Title: Staphylococcus aureus SAUSA300_2021 – S1 RNA binding domain protein [A0A0H2XFU0]

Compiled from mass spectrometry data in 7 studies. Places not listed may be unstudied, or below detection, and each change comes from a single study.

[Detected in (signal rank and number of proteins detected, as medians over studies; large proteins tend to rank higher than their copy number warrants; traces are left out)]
  cultured cells [#480 of 1400 (7 studies, 350 to 550)]

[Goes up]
  Stk1 (pknB) disruption vs control sdrE disruption [Staphylococcus aureus USA300 JE2 transposon mutants grown overnight in Todd Hewitt broth]: 1.8x (n=4)
  growth in milk vs growth on bovine serum [Staphylococcus aureus JE2 (MRSA) cultures grown on agar]: 3.8x (n=5)

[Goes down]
  16 h vs 3 h of growth [cells of Staphylococcus aureus USA300 LAC grown in TSB]: 1.8x (n=4)
  6 h vs 3 h of growth [secreted proteins from Staphylococcus aureus USA300 LAC cultures grown in TSB]: 2x (n=4)
  growth on bovine serum vs growth on BHI [Staphylococcus aureus JE2 (MRSA) cultures grown on agar]: 2.6x (n=5)